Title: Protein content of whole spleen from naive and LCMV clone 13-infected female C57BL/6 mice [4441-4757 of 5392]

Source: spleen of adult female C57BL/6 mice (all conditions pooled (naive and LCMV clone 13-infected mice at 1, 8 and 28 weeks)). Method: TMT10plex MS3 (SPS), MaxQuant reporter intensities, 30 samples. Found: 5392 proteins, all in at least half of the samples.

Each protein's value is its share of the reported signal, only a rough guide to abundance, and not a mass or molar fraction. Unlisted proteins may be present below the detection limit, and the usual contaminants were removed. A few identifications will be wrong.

4441. Znf592, Zinc finger protein 592 — 6 ppm
4442. Q80WR5, UPF0688 protein C1orf174 homolog — 6 ppm, detected in 20 of 30
4443. Rpp30, Ribonuclease P protein subunit p30 — 5.9 ppm, detected in 20 of 30
4444. Cers5, Ceramide synthase 5 — 5.9 ppm, detected in 20 of 30
4445. Utp25, U3 small nucleolar RNA-associated protein 25 homolog — 5.9 ppm, detected in 20 of 30
4446. Rchy1, RING finger and CHY zinc finger domain-containing protein 1 — 5.9 ppm, detected in 20 of 30
4447. Inppl1, Phosphatidylinositol 3,4,5-trisphosphate 5-phosphatase 2 — 5.9 ppm
4448. Cab39l, Calcium-binding protein 39-like — 5.9 ppm
4449. Proc, Vitamin K-dependent protein C — 5.9 ppm, detected in 20 of 30
4450. Sirt1, NAD-dependent protein deacetylase sirtuin-1 — 5.9 ppm
4451. Mettl14, N(6)-adenosine-methyltransferase non-catalytic subunit METTL14 — 5.8 ppm
4452. Bola1, BolA-like protein 1 — 5.8 ppm
4453. Ptcd2, Pentatricopeptide repeat-containing protein 2, mitochondrial — 5.8 ppm, detected in 20 of 30
4454. Tasor, Protein TASOR — 5.8 ppm
4455. Abcg1, ATP-binding cassette sub-family G member 1 — 5.8 ppm
4456. Fam114a1, Protein Noxp20 — 5.8 ppm
4457. Hspa13, Heat shock 70 kDa protein 13 — 5.8 ppm
4458. Dennd2b, DENN domain-containing protein 2B — 5.8 ppm, detected in 20 of 30
4459. Upp1, Uridine phosphorylase 1 — 5.8 ppm, detected in 20 of 30
4460. Pex19, Peroxisomal biogenesis factor 19 — 5.8 ppm, detected in 20 of 30
4461. Sigmar1, Sigma non-opioid intracellular receptor 1 — 5.8 ppm
4462. Il1rn, Interleukin-1 receptor antagonist protein — 5.8 ppm
4463. Larp4, La-related protein 4 — 5.8 ppm, detected in 26 of 30
4464. Ubac2, Ubiquitin-associated domain-containing protein 2 — 5.8 ppm
4465. Keap1, Kelch-like ECH-associated protein 1 — 5.8 ppm
4466. Pikfyve, 1-phosphatidylinositol 3-phosphate 5-kinase — 5.7 ppm, detected in 20 of 30
4467. Ing1, Inhibitor of growth protein 1 — 5.7 ppm
4468. Tmem33, Transmembrane protein 33 — 5.7 ppm
4469. Psd4, PH and SEC7 domain-containing protein 4 — 5.7 ppm, detected in 20 of 30
4470. Tigar, Fructose-2,6-bisphosphatase TIGAR — 5.7 ppm
4471. Fcsk, L-fucose kinase — 5.7 ppm, detected in 20 of 30
4472. Zmiz1/Zmiz2, Zinc finger MIZ domain-containing protein 1 — 5.7 ppm, detected in 20 of 30
4473. Zmym4, Zinc finger MYM-type protein 4 — 5.7 ppm
4474. Pdcd2, Programmed cell death protein 2 — 5.7 ppm, detected in 20 of 30
4475. Dnajc16, DnaJ homolog subfamily C member 16 — 5.7 ppm
4476. Rb1, Retinoblastoma-associated protein — 5.7 ppm
4477. Golga7, Golgin subfamily A member 7 — 5.7 ppm
4478. Gdap2, Ganglioside-induced differentiation-associated protein 2 — 5.7 ppm
4479. Coq6, Ubiquinone biosynthesis monooxygenase COQ6, mitochondrial — 5.7 ppm, detected in 20 of 30
4480. Sh3bgrl2, SH3 domain-binding glutamic acid-rich-like protein 2 — 5.7 ppm
4481. Rnaseh1, Ribonuclease H1 — 5.7 ppm, detected in 20 of 30
4482. Naa40, N-alpha-acetyltransferase 40 — 5.7 ppm
4483. Emc10, ER membrane protein complex subunit 10 — 5.7 ppm
4484. Lemd3, Inner nuclear membrane protein Man1 — 5.7 ppm
4485. Brpf1, Peregrin — 5.7 ppm, detected in 20 of 30
4486. Gopc, Golgi-associated PDZ and coiled-coil motif-containing protein — 5.7 ppm
4487. Acot8, Acyl-coenzyme A thioesterase 8 — 5.7 ppm
4488. Osbpl3, Oxysterol-binding protein-related protein 3 — 5.7 ppm
4489. Ccdc167, Coiled-coil domain-containing protein 167 — 5.6 ppm
4490. Stx6, Syntaxin-6 — 5.6 ppm
4491. Kti12, Protein KTI12 homolog — 5.6 ppm
4492. Smg5, Nonsense-mediated mRNA decay factor SMG5 — 5.6 ppm
4493. Irf2bpl, Probable E3 ubiquitin-protein ligase IRF2BPL — 5.6 ppm
4494. Eri3, ERI1 exoribonuclease 3 — 5.6 ppm, detected in 20 of 30
4495. Men1, Menin — 5.6 ppm
4496. Tm9sf1, Transmembrane 9 superfamily member 1 — 5.6 ppm
4497. Cyp51a1, Lanosterol 14-alpha demethylase — 5.6 ppm
4498. Map7d1, MAP7 domain-containing protein 1 — 5.6 ppm
4499. Lama2, Laminin subunit alpha-2 — 5.6 ppm, detected in 20 of 30
4500. Irag1, Inositol 1,4,5-triphosphate receptor associated 1 — 5.5 ppm
4501. Mrps16, Small ribosomal subunit protein bS16m — 5.5 ppm, detected in 20 of 30
4502. Gga3, ADP-ribosylation factor-binding protein GGA3 — 5.5 ppm
4503. Arid2, AT-rich interactive domain-containing protein 2 — 5.5 ppm
4504. Rab33b/Rab33a, Ras-related protein Rab-33B — 5.5 ppm
4505. Fyttd1, UAP56-interacting factor — 5.5 ppm
4506. Ctc1, CST complex subunit CTC1 — 5.5 ppm
4507. Ccny, Cyclin-Y — 5.5 ppm, detected in 20 of 30
4508. Ints12, Integrator complex subunit 12 — 5.5 ppm, detected in 20 of 30
4509. Nod1, Nucleotide-binding oligomerization domain-containing protein 1 — 5.5 ppm
4510. Zeb2, Zinc finger E-box-binding homeobox 2 — 5.5 ppm
4511. Pdp1, [Pyruvate dehydrogenase [acetyl-transferring]]-phosphatase 1, mitochondrial — 5.5 ppm
4512. Vav3, Guanine nucleotide exchange factor VAV3 — 5.5 ppm
4513. Il1rap, Interleukin-1 receptor accessory protein — 5.5 ppm
4514. Myh4/Myh8/Myh1, Myosin-4 — 5.5 ppm, detected in 20 of 30
4515. Apoc1, Apolipoprotein C-I — 5.5 ppm, detected in 29 of 30
4516. Nol8, Nucleolar protein 8 — 5.5 ppm
4517. Iglc2/Iglc3, Ig lambda-2 chain C region — 5.5 ppm
4518. Vkorc1l1, Vitamin K epoxide reductase complex subunit 1-like protein 1 — 5.4 ppm
4519. Vma21, Vacuolar ATPase assembly integral membrane protein Vma21 — 5.4 ppm
4520. Dnajb2, DnaJ homolog subfamily B member 2 — 5.4 ppm, detected in 20 of 30
4521. Selenot, Thioredoxin reductase-like selenoprotein T — 5.4 ppm
4522. Pigu, GPI-anchor transamidase component PIGU — 5.4 ppm, detected in 20 of 30
4523. Rassf4, Ras association domain-containing protein 4 — 5.4 ppm
4524. Mmgt1, ER membrane protein complex subunit 5 — 5.4 ppm
4525. Nubpl, Iron-sulfur cluster transfer protein NUBPL — 5.4 ppm, detected in 20 of 30
4526. Tmtc3, Protein O-mannosyl-transferase TMTC3 — 5.4 ppm
4527. Ints10, Integrator complex subunit 10 — 5.4 ppm
4528. Cnot7, CCR4-NOT transcription complex subunit 7 — 5.4 ppm, detected in 20 of 30
4529. Map4k4, Mitogen-activated protein kinase kinase kinase kinase 4 — 5.3 ppm
4530. Elp3, Elongator complex protein 3 — 5.3 ppm
4531. Taf1, Transcription initiation factor TFIID subunit 1 — 5.3 ppm
4532. Tmem11, Transmembrane protein 11, mitochondrial — 5.3 ppm, detected in 20 of 30
4533. Rnf25, E3 ubiquitin-protein ligase RNF25 — 5.3 ppm, detected in 20 of 30
4534. Fer, Tyrosine-protein kinase Fer — 5.3 ppm, detected in 20 of 30
4535. Aebp1, Adipocyte enhancer-binding protein 1 — 5.3 ppm, detected in 20 of 30
4536. Kif21b, Kinesin-like protein KIF21B — 5.3 ppm, detected in 20 of 30
4537. Cdc123, Translation initiation factor eIF2 assembly protein — 5.3 ppm
4538. Hmg20a, High mobility group protein 20A — 5.3 ppm
4539. Scfd2, Sec1 family domain-containing protein 2 — 5.3 ppm
4540. Wdr6, tRNA (34-2'-O)-methyltransferase regulator WDR6 — 5.3 ppm
4541. Ubl5, Ubiquitin-like protein 5 — 5.2 ppm, detected in 20 of 30
4542. Prph, Peripherin — 5.2 ppm, detected in 20 of 30
4543. Lsm3, U6 snRNA-associated Sm-like protein LSm3 — 5.2 ppm
4544. Birc2, Baculoviral IAP repeat-containing protein 2 — 5.2 ppm
4545. Ndufaf4, NADH dehydrogenase [ubiquinone] 1 alpha subcomplex assembly factor 4 — 5.2 ppm, detected in 20 of 30
4546. Btd, Biotinidase — 5.2 ppm, detected in 20 of 30
4547. Ncoa2, Nuclear receptor coactivator 2 — 5.2 ppm, detected in 20 of 30
4548. Tdrd7, Tudor domain-containing protein 7 — 5.2 ppm
4549. Traf2, TNF receptor-associated factor 2 — 5.2 ppm
4550. Mphosph8, M-phase phosphoprotein 8 — 5.2 ppm
4551. H2-Q10, H-2 class I histocompatibility antigen, Q10 alpha chain — 5.2 ppm
4552. Fyn, Tyrosine-protein kinase Fyn — 5.2 ppm
4553. Tgs1, Trimethylguanosine synthase — 5.2 ppm
4554. Cd3e, T-cell surface glycoprotein CD3 epsilon chain — 5.2 ppm
4555. Loxl1, Lysyl oxidase homolog 1 — 5.1 ppm, detected in 20 of 30
4556. Bnip2, BCL2/adenovirus E1B 19 kDa protein-interacting protein 2 — 5.1 ppm
4557. Tbc1d22a, TBC1 domain family member 22A — 5.1 ppm
4558. Uqcrh, Cytochrome b-c1 complex subunit 6, mitochondrial — 5.1 ppm
4559. Smyd5, Protein-lysine N-trimethyltransferase SMYD5 — 5.1 ppm, detected in 20 of 30
4560. Eif1ad, Probable RNA-binding protein EIF1AD — 5.1 ppm
4561. Coq5, 2-methoxy-6-polyprenyl-1,4-benzoquinol methylase, mitochondrial — 5.1 ppm
4562. Tnip1, TNFAIP3-interacting protein 1 — 5.1 ppm, detected in 20 of 30
4563. Qrsl1, Glutamyl-tRNA(Gln) amidotransferase subunit A, mitochondrial — 5.1 ppm
4564. Abhd10, Palmitoyl-protein thioesterase ABHD10, mitochondrial — 5.1 ppm, detected in 20 of 30
4565. Angpt1, Angiopoietin-1 — 5.1 ppm
4566. Slc27a1, Long-chain fatty acid transport protein 1 — 5.1 ppm
4567. Stn1, CST complex subunit STN1 — 5.1 ppm
4568. Fbxo3, F-box only protein 3 — 5.1 ppm
4569. Mef2c/Mef2a/Mef2d, Myocyte-specific enhancer factor 2C — 5.1 ppm
4570. Clp1, Polyribonucleotide 5'-hydroxyl-kinase Clp1 — 5 ppm, detected in 19 of 30
4571. P18524, Ig heavy chain V region RF — 5 ppm, detected in 20 of 30
4572. Kifc1, Kinesin-like protein KIFC1 — 5 ppm, detected in 20 of 30
4573. Nfix, Nuclear factor 1 X-type — 5 ppm, detected in 20 of 30
4574. Polr3f, DNA-directed RNA polymerase III subunit RPC6 — 5 ppm
4575. Hells, Lymphocyte-specific helicase — 5 ppm
4576. Ttc7a, Tetratricopeptide repeat protein 7A — 5 ppm, detected in 20 of 30
4577. Klf13, Krueppel-like factor 13 — 5 ppm, detected in 20 of 30
4578. Jagn1, Protein jagunal homolog 1 — 5 ppm
4579. Xpnpep3, Xaa-Pro aminopeptidase 3 — 5 ppm
4580. Ccdc43, Coiled-coil domain-containing protein 43 — 5 ppm, detected in 20 of 30
4581. Map3k2, Mitogen-activated protein kinase kinase kinase 2 — 5 ppm
4582. Fars2, Phenylalanine--tRNA ligase, mitochondrial — 5 ppm
4583. Tpk1, Thiamine pyrophosphokinase 1 — 4.9 ppm
4584. Mkrn2, E3 ubiquitin-protein ligase makorin-2 — 4.9 ppm
4585. Wdr45, WD repeat domain phosphoinositide-interacting protein 4 — 4.9 ppm
4586. Anks1a, Ankyrin repeat and SAM domain-containing protein 1A — 4.9 ppm, detected in 20 of 30
4587. Thoc3, THO complex subunit 3 — 4.9 ppm, detected in 20 of 30
4588. Gnao1, Guanine nucleotide-binding protein G(o) subunit alpha — 4.9 ppm, detected in 20 of 30
4589. Foxo1, Forkhead box protein O1 — 4.9 ppm, detected in 29 of 30
4590. Tdp1, Tyrosyl-DNA phosphodiesterase 1 — 4.9 ppm
4591. Mrps10, Small ribosomal subunit protein uS10m — 4.9 ppm
4592. Wdr7, WD repeat-containing protein 7 — 4.9 ppm
4593. Nrm, Nurim — 4.9 ppm, detected in 20 of 30
4594. Myd88, Myeloid differentiation primary response protein MyD88 — 4.9 ppm, detected in 20 of 30
4595. Mcat, Malonyl-CoA-acyl carrier protein transacylase, mitochondrial — 4.9 ppm
4596. Phrf1, PHD and RING finger domain-containing protein 1 — 4.9 ppm
4597. Ddx31, ATP-dependent DNA helicase DDX31 — 4.8 ppm, detected in 20 of 30
4598. Rem1, GTP-binding protein REM 1 — 4.8 ppm, detected in 20 of 30
4599. Pus7l, Pseudouridylate synthase PUS7L — 4.8 ppm
4600. Snx15, Sorting nexin-15 — 4.8 ppm
4601. Fam91a1, Protein FAM91A1 — 4.8 ppm
4602. Mib1, E3 ubiquitin-protein ligase MIB1 — 4.8 ppm, detected in 20 of 30
4603. Gosr2, Golgi SNAP receptor complex member 2 — 4.8 ppm, detected in 29 of 30
4604. Utp3, Something about silencing protein 10 — 4.8 ppm
4605. Smg8, Nonsense-mediated mRNA decay factor SMG8 — 4.8 ppm
4606. Ehmt1, Histone-lysine N-methyltransferase EHMT1 — 4.8 ppm
4607. Capn5, Calpain-5 — 4.8 ppm
4608. Tifa, TRAF-interacting protein with FHA domain-containing protein A — 4.8 ppm
4609. Fcgr1, High affinity immunoglobulin gamma Fc receptor I — 4.8 ppm
4610. Mob3a, MOB kinase activator 3A — 4.8 ppm
4611. Afap1l2, Actin filament-associated protein 1-like 2 — 4.8 ppm
4612. Hmgcs1, Hydroxymethylglutaryl-CoA synthase, cytoplasmic — 4.8 ppm
4613. Ttf1, Transcription termination factor 1 — 4.8 ppm
4614. Ncapd3, Condensin-2 complex subunit D3 — 4.8 ppm, detected in 20 of 30
4615. Tsc2, Tuberin — 4.8 ppm
4616. Fbxl20, F-box/LRR-repeat protein 20 — 4.7 ppm
4617. Tssc4, U5 small nuclear ribonucleoprotein TSSC4 — 4.7 ppm
4618. C2cd5, C2 domain-containing protein 5 — 4.7 ppm
4619. Armc6, Armadillo repeat-containing protein 6 — 4.7 ppm
4620. Siae, Sialate O-acetylesterase — 4.7 ppm
4621. Kiaa2013, Uncharacterized protein KIAA2013 — 4.7 ppm
4622. Dapp1, Dual adapter for phosphotyrosine and 3-phosphotyrosine and 3-phosphoinositide — 4.7 ppm
4623. Sgf29, SAGA-associated factor 29 — 4.7 ppm
4624. Tm6sf1, Transmembrane 6 superfamily member 1 — 4.7 ppm, detected in 24 of 30
4625. Ttpal, Alpha-tocopherol transfer protein-like — 4.7 ppm, detected in 20 of 30
4626. Mrpl23, Large ribosomal subunit protein uL23m — 4.7 ppm
4627. Ammecr1l/Ammecr1, AMMECR1-like protein — 4.7 ppm
4628. Aatf, Protein AATF — 4.7 ppm
4629. Trip13, Pachytene checkpoint protein 2 homolog — 4.6 ppm
4630. Tbl1x, F-box-like/WD repeat-containing protein TBL1X — 4.6 ppm, detected in 20 of 30
4631. Usf2/Usf1, Upstream stimulatory factor 2 — 4.6 ppm, detected in 20 of 30
4632. Prpf18, Pre-mRNA-splicing factor 18 — 4.6 ppm, detected in 20 of 30
4633. Ercc2, General transcription and DNA repair factor IIH helicase subunit XPD — 4.6 ppm
4634. Ppp1r11, E3 ubiquitin-protein ligase PPP1R11 — 4.6 ppm
4635. Nsmce1, Non-structural maintenance of chromosomes element 1 homolog — 4.6 ppm
4636. Marco, Macrophage receptor MARCO — 4.6 ppm
4637. Cnot2, CCR4-NOT transcription complex subunit 2 — 4.6 ppm, detected in 29 of 30
4638. Commd7, COMM domain-containing protein 7 — 4.6 ppm, detected in 20 of 30
4639. Wasl, Actin nucleation-promoting factor WASL — 4.6 ppm, detected in 20 of 30
4640. Pip4p1, Type 1 phosphatidylinositol 4,5-bisphosphate 4-phosphatase — 4.6 ppm
4641. Gtf3c5, General transcription factor 3C polypeptide 5 — 4.6 ppm
4642. Wdr73, Integrator complex assembly factor WDR73 — 4.6 ppm
4643. Uhrf2, E3 ubiquitin-protein ligase UHRF2 — 4.6 ppm
4644. Sgcb, Beta-sarcoglycan — 4.6 ppm
4645. Kif3a, Kinesin-like protein KIF3A — 4.6 ppm
4646. Cd93, Complement component C1q receptor — 4.6 ppm
4647. Ciao1, Probable cytosolic iron-sulfur protein assembly protein CIAO1 — 4.5 ppm
4648. C1galt1, Glycoprotein-N-acetylgalactosamine 3-beta-galactosyltransferase 1 — 4.5 ppm, detected in 20 of 30
4649. Hmcn1, Hemicentin-1 — 4.5 ppm, detected in 20 of 30
4650. Znf593, Zinc finger protein 593 — 4.5 ppm
4651. Fam133b, Protein FAM133B — 4.5 ppm, detected in 20 of 30
4652. Samsn1, SAM domain-containing protein SAMSN-1 — 4.5 ppm, detected in 20 of 30
4653. Atp7a, Copper-transporting ATPase 1 — 4.5 ppm, detected in 20 of 30
4654. Gmpr, GMP reductase 1 — 4.5 ppm, detected in 20 of 30
4655. Arhgef12, Rho guanine nucleotide exchange factor 12 — 4.5 ppm, detected in 20 of 30
4656. Tmem201, Transmembrane protein 201 — 4.5 ppm, detected in 19 of 30
4657. Slc7a8, Large neutral amino acids transporter small subunit 2 — 4.5 ppm, detected in 20 of 30
4658. Pter, N-acetyltaurine hydrolase — 4.5 ppm, detected in 20 of 30
4659. Cic, Protein capicua homolog — 4.5 ppm, detected in 20 of 30
4660. Agap3/Agap1, Arf-GAP with GTPase, ANK repeat and PH domain-containing protein 3 — 4.5 ppm, detected in 27 of 30
4661. Cand2, Cullin-associated NEDD8-dissociated protein 2 — 4.5 ppm
4662. Yipf4, Protein YIPF4 — 4.5 ppm, detected in 20 of 30
4663. Dennd1b, DENN domain-containing protein 1B — 4.5 ppm
4664. Rab23, Ras-related protein Rab-23 — 4.4 ppm, detected in 20 of 30
4665. Syngr2, Synaptogyrin-2 — 4.4 ppm
4666. Arpp19/Ensa, cAMP-regulated phosphoprotein 19 — 4.4 ppm, detected in 20 of 30
4667. Nudt4/Nudt11/Nudt10, Diphosphoinositol polyphosphate phosphohydrolase 2 — 4.4 ppm, detected in 20 of 30
4668. Atp9b, Probable phospholipid-transporting ATPase IIB — 4.4 ppm
4669. Lamtor5, Ragulator complex protein LAMTOR5 — 4.4 ppm
4670. Tdrd3, Tudor domain-containing protein 3 — 4.4 ppm
4671. Mrpl9, Large ribosomal subunit protein bL9m — 4.4 ppm, detected in 19 of 30
4672. Reep4, Receptor expression-enhancing protein 4 — 4.4 ppm
4673. Cln8, Protein CLN8 — 4.4 ppm
4674. Ythdf1, YTH domain-containing family protein 1 — 4.4 ppm
4675. Aldoc, Fructose-bisphosphate aldolase C — 4.4 ppm
4676. Dcakd, Dephospho-CoA kinase domain-containing protein — 4.4 ppm
4677. Gid8, Glucose-induced degradation protein 8 homolog — 4.4 ppm, detected in 20 of 30
4678. Parg, Poly(ADP-ribose) glycohydrolase — 4.3 ppm
4679. Mak16, Protein MAK16 homolog — 4.3 ppm, detected in 29 of 30
4680. Hirip3, HIRA-interacting protein 3 — 4.3 ppm
4681. Hspbap1, HSPB1-associated protein 1 — 4.3 ppm
4682. Dennd5b, DENN domain-containing protein 5B — 4.3 ppm, detected in 29 of 30
4683. Mnat1, CDK-activating kinase assembly factor MAT1 — 4.3 ppm, detected in 20 of 30
4684. Rsrc2, Arginine/serine-rich coiled-coil protein 2 — 4.3 ppm, detected in 20 of 30
4685. Ceacam1, Cell adhesion molecule CEACAM1 — 4.3 ppm
4686. Ptpre, Receptor-type tyrosine-protein phosphatase epsilon — 4.3 ppm, detected in 20 of 30
4687. Otud7b/Otud7a, OTU domain-containing protein 7B — 4.3 ppm
4688. Rnf181, E3 ubiquitin-protein ligase RNF181 — 4.3 ppm, detected in 18 of 30
4689. Sipa1l1, Signal-induced proliferation-associated 1-like protein 1 — 4.3 ppm, detected in 20 of 30
4690. Fmo2, Dimethylaniline monooxygenase [N-oxide-forming] 2 — 4.3 ppm, detected in 20 of 30
4691. Sh3pxd2a, SH3 and PX domain-containing protein 2A — 4.3 ppm, detected in 28 of 30
4692. Slc9a7, Sodium/hydrogen exchanger 7 — 4.3 ppm
4693. Uprt, Uracil phosphoribosyltransferase homolog — 4.3 ppm, detected in 20 of 30
4694. Fes, Tyrosine-protein kinase Fes/Fps — 4.3 ppm
4695. Parp10, Protein mono-ADP-ribosyltransferase PARP10 — 4.3 ppm
4696. Cdk19/Cdk8, Cyclin-dependent kinase 19 — 4.3 ppm
4697. Dennd1a, DENN domain-containing protein 1A — 4.2 ppm, detected in 18 of 30
4698. Glmn, Glomulin — 4.2 ppm
4699. Gba2, Non-lysosomal glucosylceramidase — 4.2 ppm
4700. Hdhd5, Haloacid dehalogenase-like hydrolase domain-containing 5 — 4.2 ppm
4701. Casc3, Protein CASC3 — 4.2 ppm, detected in 20 of 30
4702. Nom1, Nucleolar MIF4G domain-containing protein 1 — 4.2 ppm, detected in 20 of 30
4703. Anapc7, Anaphase-promoting complex subunit 7 — 4.2 ppm, detected in 20 of 30
4704. Elp4, Elongator complex protein 4 — 4.2 ppm, detected in 29 of 30
4705. Calcoco1, Calcium-binding and coiled-coil domain-containing protein 1 — 4.2 ppm, detected in 20 of 30
4706. Soat1, Sterol O-acyltransferase 1 — 4.2 ppm, detected in 20 of 30
4707. Rmnd1, Required for meiotic nuclear division protein 1 homolog — 4.2 ppm
4708. C9, Complement component C9 — 4.2 ppm, detected in 20 of 30
4709. Smarcad1, SWI/SNF-related matrix-associated actin-dependent regulator of chromatin subfamily A containing DEAD/H box 1 — 4.2 ppm
4710. Ccdc51, Mitochondrial potassium channel — 4.2 ppm, detected in 20 of 30
4711. Pglyrp1, Peptidoglycan recognition protein 1 — 4.2 ppm
4712. Zc3h4, Zinc finger CCCH domain-containing protein 4 — 4.1 ppm, detected in 22 of 30
4713. Mtatp8, ATP synthase F(0) complex subunit 8 — 4.1 ppm, detected in 20 of 30
4714. Dnajc17, DnaJ homolog subfamily C member 17 — 4.1 ppm, detected in 20 of 30
4715. Hdac6, Protein deacetylase HDAC6 — 4.1 ppm, detected in 20 of 30
4716. Nfam1, NFAT activation molecule 1 — 4.1 ppm
4717. Aktip, AKT-interacting protein — 4.1 ppm
4718. Rbm33, RNA-binding protein 33 — 4.1 ppm
4719. E2f4, Transcription factor E2F4 — 4.1 ppm, detected in 20 of 30
4720. Rnf126, E3 ubiquitin-protein ligase RNF126 — 4.1 ppm
4721. Ube2e1, Ubiquitin-conjugating enzyme E2 E1 — 4.1 ppm, detected in 20 of 30
4722. Atp1a2, Sodium/potassium-transporting ATPase subunit alpha-2 — 4.1 ppm, detected in 20 of 30
4723. Ctla2a/Ctla2b, Protein CTLA-2-alpha — 4.1 ppm, detected in 20 of 30
4724. Qtrt2, Queuine tRNA-ribosyltransferase accessory subunit 2 — 4.1 ppm
4725. Nob1, RNA-binding protein NOB1 — 4.1 ppm, detected in 20 of 30
4726. Mtmr2, Phosphatidylinositol-3,5-bisphosphate 3-phosphatase MTMR2 — 4 ppm
4727. Cd14, Monocyte differentiation antigen CD14 — 4 ppm, detected in 20 of 30
4728. Diablo, Diablo IAP-binding mitochondrial protein — 4 ppm, detected in 27 of 30
4729. Gnaz, Guanine nucleotide-binding protein G(z) subunit alpha — 4 ppm
4730. Qrich1, Transcriptional regulator QRICH1 — 4 ppm
4731. Znf598, E3 ubiquitin-protein ligase ZNF598 — 4 ppm
4732. Asf1a, Histone chaperone ASF1A — 4 ppm
4733. Tubg2/Tubg1, Tubulin gamma-2 chain — 4 ppm, detected in 20 of 30
4734. Daxx, Death domain-associated protein 6 — 4 ppm, detected in 22 of 30
4735. Agap2, Arf-GAP with GTPase, ANK repeat and PH domain-containing protein 2 — 4 ppm
4736. Mgst3, Glutathione S-transferase 3, mitochondrial — 4 ppm, detected in 29 of 30
4737. Nme7, Nucleoside diphosphate kinase homolog 7 — 4 ppm
4738. Bst1, ADP-ribosyl cyclase/cyclic ADP-ribose hydrolase 2 — 4 ppm, detected in 20 of 30
4739. Dph2, 2-(3-amino-3-carboxypropyl)histidine synthase subunit 2 — 4 ppm
4740. Itprip, Inositol 1,4,5-trisphosphate receptor-interacting protein — 4 ppm
4741. Uri1, Unconventional prefoldin RPB5 interactor — 4 ppm, detected in 20 of 30
4742. Stk38l, Serine/threonine-protein kinase 38-like — 4 ppm, detected in 20 of 30
4743. Ezh2, Histone-lysine N-methyltransferase EZH2 — 3.9 ppm, detected in 19 of 30
4744. Nedd9, Enhancer of filamentation 1 — 3.9 ppm
4745. Wrnip1, ATPase WRNIP1 — 3.9 ppm
4746. Btla, B- and T-lymphocyte attenuator — 3.9 ppm
4747. Bckdk, Branched-chain alpha-ketoacid dehydrogenase kinase — 3.9 ppm
4748. Chmp6, Charged multivesicular body protein 6 — 3.9 ppm
4749. Gpc4, Glypican-4 — 3.9 ppm, detected in 20 of 30
4750. Nusap1, Nucleolar and spindle-associated protein 1 — 3.9 ppm, detected in 20 of 30
4751. Fra10ac1, Protein FRA10AC1 homolog — 3.9 ppm
4752. Ecsit, Evolutionarily conserved signaling intermediate in Toll pathway, mitochondrial — 3.9 ppm, detected in 20 of 30
4753. Arl6, ADP-ribosylation factor-like protein 6 — 3.9 ppm
4754. Plod3, Multifunctional procollagen lysine hydroxylase and glycosyltransferase LH3 — 3.9 ppm
4755. Myo7a, Unconventional myosin-VIIa — 3.9 ppm, detected in 20 of 30
4756. Tyw1, S-adenosyl-L-methionine-dependent tRNA 4-demethylwyosine synthase TYW1 — 3.9 ppm
4757. Inmt, Indolethylamine N-methyltransferase — 3.9 ppm, detected in 20 of 30